Title: Proteome of human osteoarthritic articular cartilage [1-312 of 625]

Articular cartilage was collected from people with osteoarthritis, some of whom also had type 2 diabetes, and digested for label-free proteomics. This page pools the cartilage samples from both groups. Cartilage is a sparsely cellular tissue made mostly of extracellular matrix that chondrocytes produce and maintain.

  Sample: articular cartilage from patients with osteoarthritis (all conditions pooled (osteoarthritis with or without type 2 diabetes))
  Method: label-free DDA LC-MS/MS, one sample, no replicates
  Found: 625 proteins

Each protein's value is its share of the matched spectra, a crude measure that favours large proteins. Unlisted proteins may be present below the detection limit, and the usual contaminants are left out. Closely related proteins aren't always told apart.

gene_name,description,share (%)
PRELP,Prolargin,11
ACAN,Aggrecan core protein,3.3
FMOD,Fibromodulin,2.6
HAPLN1,Hyaluronan and proteoglycan link protein 1,2
VIM,Vimentin,1.9
LUM,Lumican,1.9
COL6A3,Collagen alpha-3(VI) chain,1.8
FN1,Fibronectin,1.5
CLU,Clusterin,1.4
BGN,Biglycan,1.3
DCN,Decorin,1.3
PKM,Pyruvate kinase PKM,0.98
CILP,Cartilage intermediate layer protein 1,0.92
ENO1,Alpha-enolase,0.9
GAPDH,Glyceraldehyde-3-phosphate dehydrogenase,0.89
ANXA2,Annexin A2,0.88
LMNA,Prelamin-A/C,0.81
COL2A1,Collagen alpha-1(II) chain,0.75
PGK1,Phosphoglycerate kinase 1,0.75
ACTB,"Actin, cytoplasmic 1",0.71
MFGE8,Lactadherin,0.69
ANXA5,Annexin A5,0.62
LDHA,L-lactate dehydrogenase A chain,0.6
CHAD,Chondroadherin,0.56
PLA2G2A,"Phospholipase A2, membrane associated",0.54
OGN,Mimecan,0.53
COL6A1,Collagen alpha-1(VI) chain,0.51
ANG,Angiogenin,0.5
GSN,Gelsolin,0.5
TPI1,Triosephosphate isomerase,0.45
TUBB,Tubulin beta chain,0.45
ANXA1,Annexin A1,0.44
HSPA5,Endoplasmic reticulum chaperone BiP,0.44
ANXA6,Annexin A6,0.42
H2BC11,Histone H2B type 1-J,0.41
HSPA1A,Heat shock 70 kDa protein 1A,0.39
AHNAK,Neuroblast differentiation-associated protein AHNAK,0.39
PYGL,"Glycogen phosphorylase, liver form",0.39
LYZ,Lysozyme C,0.39
HSP90B1,Endoplasmin,0.39
ACTN4,Alpha-actinin-4,0.38
C3,Complement C3,0.38
TUBA1B,Tubulin alpha-1B chain,0.36
ALDOA,Fructose-bisphosphate aldolase A,0.36
P4HB,Protein disulfide-isomerase,0.36
FGFBP2,Fibroblast growth factor-binding protein 2,0.36
IQGAP1,Ras GTPase-activating-like protein IQGAP1,0.35
CLTC,Clathrin heavy chain 1,0.33
COMP,Cartilage oligomeric matrix protein,0.33
MSN,Moesin,0.33
SERPINA1,Alpha-1-antitrypsin,0.33
PFKP,"ATP-dependent 6-phosphofructokinase, platelet type",0.33
EEF1A1,Elongation factor 1-alpha 1,0.33
PAPSS2,Bifunctional 3'-phosphoadenosine 5'-phosphosulfate synthase 2,0.32
ASPN,Asporin,0.32
UBA1,Ubiquitin-like modifier-activating enzyme 1,0.31
PGAM1,Phosphoglycerate mutase 1,0.3
HTRA1,Serine protease HTRA1,0.29
TKT,Transketolase,0.29
H4C1,Histone H4,0.27
RNASE4,Ribonuclease 4,0.27
PYGB,"Glycogen phosphorylase, brain form",0.27
PRDX1,Peroxiredoxin-1,0.27
PGM1,Phosphoglucomutase-1,0.27
PDIA3,Protein disulfide-isomerase A3,0.27
COL6A2,Collagen alpha-2(VI) chain,0.27
TGFBI,Transforming growth factor-beta-induced protein ig-h3,0.27
GPI,Glucose-6-phosphate isomerase,0.27
PPIA,Peptidyl-prolyl cis-trans isomerase A,0.27
HSP90AB1,Heat shock protein HSP 90-beta,0.26
ANXA4,Annexin A4,0.26
ASS1,Argininosuccinate synthase,0.25
IDH1,Isocitrate dehydrogenase [NADP] cytoplasmic,0.25
PLEC,Plectin,0.25
HSPA8,Heat shock cognate 71 kDa protein,0.25
CLEC3B,Tetranectin,0.24
C1QB,Complement C1q subcomponent subunit B,0.24
SCIN,Scinderin,0.24
PCOLCE2,Procollagen C-endopeptidase enhancer 2,0.24
EEF2,Elongation factor 2,0.24
CLEC11A,C-type lectin domain family 11 member A,0.23
PRDX6,Peroxiredoxin-6,0.22
RNASE1,Ribonuclease pancreatic,0.22
GDF10,Growth/differentiation factor 10,0.22
TGM2,Protein-glutamine gamma-glutamyltransferase 2,0.22
GSTP1,Glutathione S-transferase P,0.21
APOE,Apolipoprotein E,0.21
PEBP1,Phosphatidylethanolamine-binding protein 1,0.21
MELTF,Melanotransferrin,0.21
UGP2,UTP--glucose-1-phosphate uridylyltransferase,0.21
VCP,Transitional endoplasmic reticulum ATPase,0.21
EDIL3,EGF-like repeat and discoidin I-like domain-containing protein 3,0.21
CYB5R3,NADH-cytochrome b5 reductase 3,0.2
CSPG4,Chondroitin sulfate proteoglycan 4,0.2
ATP5F1B,"ATP synthase F(1) complex subunit beta, mitochondrial",0.2
VIT,Vitrin,0.2
CKAP4,Cytoskeleton-associated protein 4,0.2
VTN,Vitronectin,0.2
CILP2,Cartilage intermediate layer protein 2,0.19
PRDX2,Peroxiredoxin-2,0.19
ACTN1,Alpha-actinin-1,0.18
LGALS3,Galectin-3,0.18
COL11A2,Collagen alpha-2(XI) chain,0.18
UBA52,Ubiquitin-ribosomal protein eL40 fusion protein,0.18
GDI1,Rab GDP dissociation inhibitor alpha,0.17
AK1,Adenylate kinase isoenzyme 1,0.17
SOD3,Extracellular superoxide dismutase [Cu-Zn],0.17
PCOLCE,Procollagen C-endopeptidase enhancer 1,0.17
FLNA,Filamin-A,0.17
THBS1,Thrombospondin-1,0.17
H2AC4,Histone H2A type 1-B/E,0.17
YWHAQ,14-3-3 protein theta,0.16
PFKL,"ATP-dependent 6-phosphofructokinase, liver type",0.16
ACLY,ATP-citrate synthase,0.16
ALDOC,Fructose-bisphosphate aldolase C,0.16
HBA1,Hemoglobin subunit alpha,0.16
DARS1,"Aspartate--tRNA ligase, cytoplasmic",0.16
YWHAE,14-3-3 protein epsilon,0.15
CAPG,Macrophage-capping protein,0.15
APOA1,Apolipoprotein A-I,0.15
C1QC,Complement C1q subcomponent subunit C,0.15
SRPX2,Sushi repeat-containing protein SRPX2,0.15
HNRNPA2B1,Heterogeneous nuclear ribonucleoproteins A2/B1,0.15
LDHB,L-lactate dehydrogenase B chain,0.15
PRG4,Proteoglycan 4,0.15
DPYSL2,Dihydropyrimidinase-related protein 2,0.15
RPN1,Dolichyl-diphosphooligosaccharide--protein glycosyltransferase subunit 1,0.15
CCDC80,Coiled-coil domain-containing protein 80,0.15
CCN2,CCN family member 2,0.15
IGKC,Immunoglobulin kappa constant,0.14
MGP,Matrix Gla protein,0.14
AKR1A1,Aldo-keto reductase family 1 member A1,0.14
MDH1,"Malate dehydrogenase, cytoplasmic",0.14
GANAB,Neutral alpha-glucosidase AB,0.14
ATP5F1A,"ATP synthase F(1) complex subunit alpha, mitochondrial",0.14
CALR,Calreticulin,0.14
RPS3,Small ribosomal subunit protein uS3,0.14
ITGAV,Integrin alpha-V,0.14
CD109,CD109 antigen,0.14
HSP90AA1,Heat shock protein HSP 90-alpha,0.13
CBR1,Carbonyl reductase [NADPH] 1,0.13
PLS3,Plastin-3,0.13
TALDO1,Transaldolase,0.13
ITIH6,Inter-alpha-trypsin inhibitor heavy chain H6,0.13
COL1A2,Collagen alpha-2(I) chain,0.13
HSPG2,Basement membrane-specific heparan sulfate proteoglycan core protein,0.13
FBXO2,F-box only protein 2,0.13
RAB1A,Ras-related protein Rab-1A,0.13
FTH1,Ferritin heavy chain,0.13
CFD,Complement factor D,0.13
PARK7,Parkinson disease protein 7,0.13
YWHAZ,14-3-3 protein zeta/delta,0.13
SMOC2,SPARC-related modular calcium-binding protein 2,0.13
PCYOX1,Prenylcysteine oxidase 1,0.12
EEF1G,Elongation factor 1-gamma,0.12
HSPA2,Heat shock-related 70 kDa protein 2,0.12
ANXA7,Annexin A7,0.12
GSTM3,Glutathione S-transferase Mu 3,0.12
APCS,Serum amyloid P-component,0.12
CD9,CD9 antigen,0.12
PDIA4,Protein disulfide-isomerase A4,0.12
GBE1,"1,4-alpha-glucan-branching enzyme",0.12
HNRNPK,Heterogeneous nuclear ribonucleoprotein K,0.12
SOD2,"Superoxide dismutase [Mn], mitochondrial",0.12
TLN1,Talin-1,0.12
RACK1,Small ribosomal subunit protein RACK1,0.12
TNC,Tenascin,0.11
A2M,Alpha-2-macroglobulin,0.11
CTSD,Cathepsin D,0.11
WDR1,WD repeat-containing protein 1,0.11
P0DOX5,Immunoglobulin gamma-1 heavy chain,0.11
COL10A1,Collagen alpha-1(X) chain,0.11
UGDH,UDP-glucose 6-dehydrogenase,0.11
DPYSL3,Dihydropyrimidinase-related protein 3,0.11
RNH1,Ribonuclease inhibitor,0.11
CANX,Calnexin,0.11
NME2,Nucleoside diphosphate kinase B,0.11
SERPINF1,Pigment epithelium-derived factor,0.11
APOD,Apolipoprotein D,0.1
HSPB1,Heat shock protein beta-1,0.1
STOM,Stomatin,0.1
HNRNPD,Heterogeneous nuclear ribonucleoprotein D0,0.1
ALDH9A1,4-trimethylaminobutyraldehyde dehydrogenase,0.1
GFPT1,Glutamine--fructose-6-phosphate aminotransferase [isomerizing] 1,0.1
AHCY,Adenosylhomocysteinase,0.1
CFL1,Cofilin-1,0.1
HNRNPH1,Heterogeneous nuclear ribonucleoprotein H,0.1
F13A1,Coagulation factor XIII A chain,0.1
VCL,Vinculin,0.1
PLIN3,Perilipin-3,0.1
SELENBP1,Methanethiol oxidase,0.1
XRCC6,X-ray repair cross-complementing protein 6,0.1
EIF4A2,Eukaryotic initiation factor 4A-II,0.1
LRP1,Prolow-density lipoprotein receptor-related protein 1,0.1
EHD2,EH domain-containing protein 2,0.094
RPS4X,"Small ribosomal subunit protein eS4, X isoform",0.094
PRDX4,Peroxiredoxin-4,0.094
GNAI2,Guanine nucleotide-binding protein G(i) subunit alpha-2,0.094
GLO1,Lactoylglutathione lyase,0.094
TMEM43,Transmembrane protein 43,0.094
TNFSF13,Tumor necrosis factor ligand superfamily member 13,0.094
RARRES2,Retinoic acid receptor responder protein 2,0.094
SND1,Staphylococcal nuclease domain-containing protein 1,0.094
CDC42,Cell division control protein 42 homolog,0.094
ENO2,Gamma-enolase,0.094
CCT3,T-complex protein 1 subunit gamma,0.094
PRPS1,Ribose-phosphate pyrophosphokinase 1,0.094
SOD1,Superoxide dismutase [Cu-Zn],0.086
PDIA6,Protein disulfide-isomerase A6,0.086
PRKAR1A,cAMP-dependent protein kinase type I-alpha regulatory subunit,0.086
AMBP,Protein AMBP,0.086
LGALS1,Galectin-1,0.086
RPS3A,Small ribosomal subunit protein eS1,0.086
ESD,S-formylglutathione hydrolase,0.086
ARHGDIA,Rho GDP-dissociation inhibitor 1,0.086
GSTO1,Glutathione S-transferase omega-1,0.086
LECT2,Leukocyte cell-derived chemotaxin-2,0.086
C1QA,Complement C1q subcomponent subunit A,0.086
NPEPPS,Puromycin-sensitive aminopeptidase,0.086
SLPI,Antileukoproteinase,0.086
ADSS1,Adenylosuccinate synthetase isozyme 1,0.086
STK26,Serine/threonine-protein kinase 26,0.086
HNRNPM,Heterogeneous nuclear ribonucleoprotein M,0.086
LTA4H,Leukotriene A-4 hydrolase,0.086
MMP3,Stromelysin-1,0.086
CLEC3A,C-type lectin domain family 3 member A,0.086
HNRNPA3,Heterogeneous nuclear ribonucleoprotein A3,0.086
GSTM2,Glutathione S-transferase Mu 2,0.086
LMNB2,Lamin-B2,0.086
HNRNPA1,Heterogeneous nuclear ribonucleoprotein A1,0.086
CLIC1,Chloride intracellular channel protein 1,0.086
CPNE3,Copine-3,0.086
MYO1D,Unconventional myosin-Id,0.086
P4HA1,Prolyl 4-hydroxylase subunit alpha-1,0.086
MDH2,"Malate dehydrogenase, mitochondrial",0.086
CRYZ,Quinone oxidoreductase,0.086
H3-3A,Histone H3.3,0.077
SERPINA5,Plasma serine protease inhibitor,0.077
NT5E,5'-nucleotidase,0.077
RAC1,Ras-related C3 botulinum toxin substrate 1,0.077
FRZB,Secreted frizzled-related protein 3,0.077
COL12A1,Collagen alpha-1(XII) chain,0.077
RRBP1,Ribosome-binding protein 1,0.077
COPA,Coatomer subunit alpha,0.077
CAVIN1,Caveolae-associated protein 1,0.077
PDCD6IP,Programmed cell death 6-interacting protein,0.077
ABI3BP,Target of Nesh-SH3,0.077
PCBP1,Poly(rC)-binding protein 1,0.077
HNRNPU,Heterogeneous nuclear ribonucleoprotein U,0.077
AP2B1,AP-2 complex subunit beta,0.077
RPS16,Small ribosomal subunit protein uS9,0.077
GDI2,Rab GDP dissociation inhibitor beta,0.077
PPIB,Peptidyl-prolyl cis-trans isomerase B,0.077
SERPINE2,Glia-derived nexin,0.077
RAN,GTP-binding nuclear protein Ran,0.077
TSN,Translin,0.077
H1-4,Histone H1.4,0.077
DPT,Dermatopontin,0.068
COL18A1,Collagen alpha-1(XVIII) chain,0.068
RPL7,Large ribosomal subunit protein uL30,0.068
S100A10,Protein S100-A10,0.068
FTL,Ferritin light chain,0.068
YWHAG,14-3-3 protein gamma,0.068
TUBB2A,Tubulin beta-2A chain,0.068
RHOA,Transforming protein RhoA,0.068
MIF,Macrophage migration inhibitory factor,0.068
GNB2,Guanine nucleotide-binding protein G(I)/G(S)/G(T) subunit beta-2,0.068
PGD,"6-phosphogluconate dehydrogenase, decarboxylating",0.068
NAMPT,Nicotinamide phosphoribosyltransferase,0.068
CMPK1,UMP-CMP kinase,0.068
RPS2,Small ribosomal subunit protein uS5,0.068
ACTR3,Actin-related protein 3,0.068
ARPC4,Actin-related protein 2/3 complex subunit 4,0.068
ALDH7A1,Alpha-aminoadipic semialdehyde dehydrogenase,0.068
RPS9,Small ribosomal subunit protein uS4,0.068
DDOST,Dolichyl-diphosphooligosaccharide--protein glycosyltransferase 48 kDa subunit,0.068
MAOB,Amine oxidase [flavin-containing] B,0.068
FSCN1,Fascin,0.068
VDAC1,Non-selective voltage-gated ion channel VDAC1,0.068
CAPN2,Calpain-2 catalytic subunit,0.068
HSPD1,"60 kDa heat shock protein, mitochondrial",0.068
USO1,General vesicular transport factor p115,0.068
GMDS,"GDP-mannose 4,6 dehydratase",0.068
MYO1C,Unconventional myosin-Ic,0.068
SEPTIN2,Septin-2,0.068
DDX39B,Spliceosome RNA helicase DDX39B,0.068
PDLIM5,PDZ and LIM domain protein 5,0.068
XRCC5,X-ray repair cross-complementing protein 5,0.068
EMILIN1,EMILIN-1,0.068
CRISPLD1,Cysteine-rich secretory protein LCCL domain-containing 1,0.068
SFRP1,Secreted frizzled-related protein 1,0.06
TUBB4B,Tubulin beta-4B chain,0.06
RPS5,Small ribosomal subunit protein uS7,0.06
MATN3,Matrilin-3,0.06
PFN1,Profilin-1,0.06
TMT1A,Thiol S-methyltransferase TMT1A,0.06
ARF1,ADP-ribosylation factor 1,0.06
COL1A1,Collagen alpha-1(I) chain,0.06
BCAT1,"Branched-chain-amino-acid aminotransferase, cytosolic",0.06
BSG,Basigin,0.06
S100A6,Protein S100-A6,0.06
COL16A1,Collagen alpha-1(XVI) chain,0.06
GALE,UDP-glucose 4-epimerase,0.06
KPNB1,Importin subunit beta-1,0.06
SLC44A2,Choline transporter-like protein 2,0.06
SERPING1,Plasma protease C1 inhibitor,0.06
SERPINB6,Serpin B6,0.06
MNDA,Myeloid cell nuclear differentiation antigen,0.06
RPSA2,Small ribosomal subunit protein uS2B,0.06
HNRNPC,Heterogeneous nuclear ribonucleoproteins C1/C2,0.06
ARCN1,Coatomer subunit delta,0.06
VDAC2,Non-selective voltage-gated ion channel VDAC2,0.06

Matrix proteins dominate the top of the list: small leucine-rich proteoglycans such as prolargin, fibromodulin, lumican, biglycan and decorin, together with aggrecan and its link protein. Glycolytic enzymes such as pyruvate kinase, enolase, GAPDH and lactate dehydrogenase A also rank high, which fits the largely anaerobic metabolism of chondrocytes. Type II collagen ranks lower than its abundance in cartilage would suggest, probably because its cross-linked fibrils digest poorly. Values are each protein's share of the spectra, not absolute amounts.